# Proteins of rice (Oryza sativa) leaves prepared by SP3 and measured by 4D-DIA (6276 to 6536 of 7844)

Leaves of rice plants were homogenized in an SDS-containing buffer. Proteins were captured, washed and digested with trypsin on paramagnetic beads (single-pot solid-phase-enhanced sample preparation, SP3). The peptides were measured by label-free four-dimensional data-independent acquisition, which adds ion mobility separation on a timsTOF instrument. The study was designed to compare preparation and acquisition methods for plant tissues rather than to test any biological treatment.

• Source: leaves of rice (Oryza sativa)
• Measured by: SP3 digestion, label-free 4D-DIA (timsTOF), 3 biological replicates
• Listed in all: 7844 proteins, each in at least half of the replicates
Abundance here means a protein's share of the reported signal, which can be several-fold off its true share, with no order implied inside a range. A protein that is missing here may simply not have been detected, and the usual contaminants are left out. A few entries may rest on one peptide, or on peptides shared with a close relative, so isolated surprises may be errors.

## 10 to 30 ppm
AAH (Probable allantoate deiminase); ACBP5 (Acyl-CoA-binding domain-containing protein 5); AGO1B (Protein argonaute 1B); ASB1 (Anthranilate synthase beta subunit 1, chloroplastic); B1085F09.11 (DNA-binding protein); B1377B10.19 (Translational activator); CAD6 (Probable cinnamyl alcohol dehydrogenase 6); CAD8D (Probable cinnamyl alcohol dehydrogenase 8D); CDKD-1 (Cyclin-dependent kinase D-1); CDSP32 (Thioredoxin-like protein CDSP32, chloroplastic); CHR719 (Probable ATP-dependent DNA helicase CHR719); CIPK19 (CBL-interacting protein kinase 19); cox3 (Cytochrome c oxidase subunit 3); CUTA1 (Protein CutA 1, chloroplastic); CYP71Z7 (Ent-cassadiene hydroxylase); CYP99A2 (Cytochrome P450 99A2); DMAS1 (Deoxymugineic acid synthase 1); EXPA1 (Expansin-A1); LAC6 (Laccase-6); LOC_Os10g06200 (Retrotransposon protein, putative, Ty3-gypsy subclass); LOC_Os11g16430 (Diphthamide biosynthesis protein 2); LOC_Os11g17480 (Dienelactone hydrolase family, putative); MED4 (Mediator of RNA polymerase II transcription subunit 4); MLO (MLO-like protein); MPK2 (Mitogen-activated protein kinase 2); ndhA (NAD(P)H-quinone oxidoreductase subunit 1, chloroplastic).
NIN3 (Neutral/alkaline invertase 3, chloroplastic); NRT2.1/NRT2.2 (High-affinity nitrate transporter 2.1); OJ1001_G09.33-1 (AKIN beta3); OJ1003_C09.7-1 (Uncharacterized protein); OJ1046_F10.127 (Histone H1); OJ1217B09.20 (Os03g0190800 protein); OJ1339_F05.121-1 (Os07g0626300 protein); Os01g0118700 (HGA6); Os01g0166100 (Probable staphylococcal-like nuclease CAN1); Os01g0281600 (Os01g0281600 protein); Os01g0303200 (Os01g0303200 protein); Os01g0499300 (Os01g0499300 protein); Os01g0513100 (Probable protein phosphatase 2C 3); Os01g0555300 (Os01g0555300 protein); Os01g0559600 (C13 endopeptidase NP1); Os01g0567400 (Os01g0567400 protein); Os01g0583200 (Os01g0583200 protein); Os01g0589100 (Os01g0589100 protein); Os01g0618900 (Os01g0618900 protein); Os01g0687500 (Methionyl-tRNA formyltransferase, mitochondrial); Os01g0692600 (Os01g0692600 protein); Os01g0737300 (Os01g0737300 protein); Os01g0749200 (Os01g0749200 protein); Os01g0788200 (NTF2-related export protein); Os01g0800300 (Os01g0800300 protein); Os01g0802850 (Os01g0802850 protein).
Os01g0835500 (Os01g0835500 protein); Os01g0844800 (Os01g0844800 protein); Os01g0856500 (Auxin transporter-like protein 1); Os01g0868200 (S-acyltransferase); Os01g0928100 (Os01g0928100 protein); Os01g0963600 (Bundle sheath cell specific protein 1); Os02g0118200 (Os02g0118200 protein); Os02g0126800 (Golgi SNAP receptor complex member 1); Os02g0157600 (Os02g0157600 protein); Os02g0180200 (Os02g0180200 protein); Os02g0223700 (Os02g0223700 protein); Os02g0259600 (50S ribosomal protein L21, chloroplast); Os02g0439700 (Os02g0439700 protein); Os02g0523300 (Gamma-tubulin complex component); Os02g0549200 (Os02g0549200 protein); Os02g0550400 (Os02g0550400 protein); Os02g0565000 (6b-interacting protein 1); Os02g0573200 (Cryptochrome 1a); Os02g0656500 (Os02g0656500 protein); Os02g0658900 (Os02g0658900 protein); Os02g0661000 (Os02g0661000 protein); Os02g0718000 (Os02g0718000 protein); Os02g0754100 (DIS3-like exonuclease 2); Os02g0758100 (Os02g0758100 protein); Os02g0763200 (Fucosyltransferase); Os02g0798700 (Os02g0798700 protein).
Os03g0131500 (Os03g0131500 protein); Os03g0157300 (Os03g0157300 protein); Os03g0158700 (Os03g0158700 protein); Os03g0159100 (Os03g0159100 protein); Os03g0209400 (Os03g0209400 protein); Os03g0227300 (Os03g0227300 protein); Os03g0242900 (Os03g0242900 protein); Os03g0283600 (Cardiolipin synthase (CMP-forming)); Os03g0288600 (Os03g0288600 protein); Os03g0290900 (Os03g0290900 protein); Os03g0298800 (U2 small nuclear ribonucleoprotein B''); Os03g0379100 (Methyltransferase); Os03g0434400 (Os03g0434400 protein); Os03g0669800 (Os03g0669800 protein); Os03g0679700 (Os03g0679700 protein); Os03g0708900 (Os03g0708900 protein); Os03g0754900 (Cleavage stimulation factor 50 kDa subunit); Os03g0762400 (Peroxidase); Os03g0824100 (Os03g0824100 protein); Os04g0105500 (UMP-CMP kinase 2); Os04g0105700 (OSJNBb0004G23.6 protein); Os04g0151900 (cysteine dioxygenase); Os04g0183500 (Os04g0183500 protein); Os04g0396800 (Carboxypeptidase); Os04g0415200 (HVA22-like protein); Os04g0447100 (Putative lipoxygenase 5).
Os04g0463000 (B1358B12.16 protein); Os04g0530400 (OSJNBa0074L08.20 protein); Os04g0545700 (Os04g0545700 protein); Os04g0554500 (OSJNBa0010H02.22 protein); Os04g0573300 (OSJNBa0019K04.9 protein); Os04g0601700 (V-type proton ATPase subunit G); Os04g0614500 (Probable gamma-aminobutyrate transaminase 2, mitochondrial); Os04g0617600 (Peroxisomal ATPase PEX6); Os04g0671100 (Probable adenylate kinase 6, chloroplastic); Os04g0672900 (Os04g0672900 protein); Os05g0113000 (ACT domain-containing protein ACR); Os05g0154800 (U1 small nuclear ribonucleoprotein A); Os05g0196100 (Os05g0196100 protein); Os05g0207900 (Os05g0207900 protein); Os05g0221400 (Os05g0221400 protein); Os05g0354300 (Os05g0354300 protein); Os05g0432500 (Os05g0432500 protein); Os05g0455600 (PRA1 family protein); Os05g0472200 (Methyltransferase); Os05g0474900 (Os05g0474900 protein); Os05g0519800 (Os05g0519800 protein); Os05g0524300 (Os05g0524300 protein); Os05g0529000 (Os05g0529000 protein); Os06g0134050 (2'-phosphotransferase); Os06g0144800 (Translation factor GUF1 homolog, mitochondrial); Os06g0186500 (Os06g0186500 protein).
Os06g0219600 (Os06g0219600 protein); Os06g0237300 (Os06g0237300 protein); Os06g0264800 (Os06g0264800 protein); Os06g0300000 (B-keto acyl reductase); Os06g0573600 (Beta-galactosidase 9); Os06g0598800 (3-ketoacyl-CoA synthase); Os06g0642600 (Os06g0642600 protein); Os06g0653900 (Os06g0653900 protein); Os06g0671800 (Os06g0671800 protein); Os06g0702800 (3-phosphoinositide-dependent protein kinase-1-like); Os06g0727400 (Os06g0727400 protein); Os07g0203700 (Os07g0203700 protein); Os07g0408100 (Os07g0408100 protein); Os07g0417200 (Os07g0417200 protein); Os07g0506700 (Os07g0506700 protein); Os08g0112300 (Os08g0112300 protein); Os08g0132600 (Os08g0132600 protein); Os08g0269500 (Os08g0269500 protein); Os08g0404250 (50S ribosomal protein L27); Os08g0467500 (HVA22-like protein); Os08g0477100 (Patatin); Os09g0131200 (Os09g0131200 protein); Os09g0261400 (Os09g0261400 protein); Os09g0411700 (Peptidyl-prolyl cis-trans isomerase); Os09g0416200 (Glucose transporter); Os09g0509300 (Os09g0509300 protein).
Os09g0515800 (Os09g0515800 protein); Os10g0350500 (Os10g0350500 protein); Os10g0468500 (Os10g0468500 protein); Os10g0490100 (Ripening-related protein 3); Os10g0527400 (glutathione transferase); Os10g0579200 (Os10g0579200 protein); Os11g0145200 (Glycosyltransferase); Os11g0229300 (Os11g0229300 protein); Os11g0549700 (S-acyltransferase); Os11g0579800 (H/ACA ribonucleoprotein complex subunit); Os11g0587500 (Os11g0587500 protein); Os12g0223300 (Os12g0223300 protein); Os12g0548700 (Os12g0548700 protein); Os12g0563600 (Os12g0563600 protein); Os12g0569700 (Os12g0569700 protein); OsAHL2 (AT-hook motif nuclear-localized protein); OsENT1 (Equilibrative nucleoside transporter 1); OSJNBa0022C08.16 (Inositol hexakisphosphate and diphosphoinositol-pentakisphosphate kinase); OSJNBa0035H01.1 (Xyloglucan endotransglucosylase/hydrolase); OSJNBa0036C12.9 (UspA domain-containing protein); OSJNBa0071M09.20 (Os03g0270000 protein); OSJNBa0073L04.5 (OSJNBa0073L04.5 protein); OSJNBa0092N12.13 (NADPH-dependent oxidoreductase); OSJNBb0028C01.30 (Cytochrome oxidase assembly protein); OSJNBb0043C10.11 (40S ribosomal protein S17); OSJNBb0059G13.6 (Expressed protein).
OSJNBb0122C16.13 (Expressed protein); OsJ_00560 (Peroxidase); OsJ_02584 (Phospholipase/carboxylesterase/thioesterase domain-containing protein); OsJ_02706 (uroporphyrinogen-III C-methyltransferase); OsJ_04606 (Uncharacterized protein); OsJ_05526 (Uncharacterized protein); OsJ_07047 (Myb-like domain-containing protein); OsJ_07340 (Folate receptor-like domain-containing protein); OsJ_08189 (Protein kinase domain-containing protein); OsJ_08477 (Methionine aminopeptidase); OsJ_09348 (Cytochrome P450 family protein, expressed); OsJ_09492 (Protein kinase domain-containing protein); OsJ_09650 (Sodium/calcium exchanger membrane region domain-containing protein); OsJ_10088 (Endoplasmic reticulum transmembrane protein); OsJ_10170 (NB-ARC domain-containing protein); OsJ_10479 (Rab3 GTPase-activating protein catalytic subunit); OsJ_10723 (Uncharacterized protein); OsJ_10951 (Ubiquitin-like domain-containing protein); OsJ_11146 (Uncharacterized protein); OsJ_11195 (DNA-directed RNA polymerase subunit beta); OsJ_12952 (GB1/RHD3-type G domain-containing protein); OsJ_14217 (Uncharacterized protein); OsJ_14675 (Uncharacterized protein); OsJ_14987 (Alpha/beta hydrolase fold-3 domain-containing protein); OsJ_16727 (Uncharacterized protein); OsJ_16773 (Peroxisomal membrane protein PEX14).
OsJ_16981 (J domain-containing protein); OsJ_17397 (Homeobox domain-containing protein); OsJ_17950 (Anaphase-promoting complex subunit 4-like WD40 domain-containing protein); OsJ_20262 (non-specific serine/threonine protein kinase); OsJ_20663 (AAA+ ATPase domain-containing protein); OsJ_20855 (Chromatin structure-remodeling complex protein SYD); OsJ_20950 (Importin N-terminal domain-containing protein); OsJ_21451 (Uncharacterized protein); OsJ_22734 (1,3-beta-glucan synthase); OsJ_23460 (Glycosyltransferase); OsJ_24576 (Uncharacterized protein); OsJ_24768 (Protein kinase domain-containing protein); OsJ_25269 (Cytochrome P450); OsJ_25504 (GDSL esterase/lipase); OsJ_25733 (non-specific serine/threonine protein kinase); OsJ_26194 (DUF2428 domain-containing protein); OsJ_27325 (Fe2OG dioxygenase domain-containing protein); OsJ_27728 (HMA domain-containing protein); OsJ_29066 (Mitochondrial outer membrane protein porin 1); OsJ_29075 (Uncharacterized protein); OsJ_31316 (DUF641 domain-containing protein); OsJ_31650 (Uncharacterized protein); OsJ_32411 (Uncharacterized protein); OsJ_34598 (Dirigent protein); OsJ_35153 (RRM domain-containing protein); OsJ_35522 (phosphoribosylamine--glycine ligase).
P0021G06.123 (Late embryogenesis abundant protein LEA-2 subgroup domain-containing protein); P0039H02.110 (Aldehyde oxidase); P0040H10.36-1 (DNA-binding protein-like); P0432C03.25-1 (Os01g0941800 protein); P0459H02.14 (HEN4); P0565A07.136 (Ethylene-responsive small GTP-binding protein); P0577B11.125 (Heat shock protein 40); P0625E02.115 (Os07g0668900 protein); P0691E06.40-2 (Purple acid phosphatase); P0692C11.36-1 (Os01g0707300 protein); PDIL1-3 (Protein disulfide isomerase-like 1-3); PHT4;2 (Probable anion transporter 2, chloroplastic); PRMT10 (Protein arginine N-methyltransferase PRMT10); Q8H6A7 (Cytosolic glyceraldehyde-3-phosphate dehydrogenase GAPDH); RFC1 (Replication factor C subunit 1); RPL27 (Large ribosomal subunit protein bL27c); SCAMP4 (Secretory carrier-associated membrane protein 4); SCAMP6 (Secretory carrier-associated membrane protein 6); SPL6 (Squamosa promoter-binding-like protein 6); SPX1 (SPX domain-containing protein 1); SRP19 (Signal recognition particle 19 kDa protein); TAP46 (PP2A regulatory subunit TAP46); TGA2.2 (Transcription factor TGA2.2); TPT (Triose phosphate/phosphate translocator TPT, chloroplastic); YSL13 (Probable metal-nicotianamine transporter YSL13); YSL14 (Probable metal-nicotianamine transporter YSL14).
ZIP1 (Zinc transporter 1).